SGF14O (14-3-3 domain-containing protein) in Glycine max

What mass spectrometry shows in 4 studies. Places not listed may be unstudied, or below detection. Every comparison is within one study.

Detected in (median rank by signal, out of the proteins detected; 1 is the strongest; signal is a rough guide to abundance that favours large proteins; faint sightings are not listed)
- leaf [rank 570 of 7200 (1 study)]
- alternative protein food [rank 740 of 4300 (1 study)]
- root [rank 1600 of 5500 (1 study)]
- radicle [rank 2100 of 3100 (1 study)]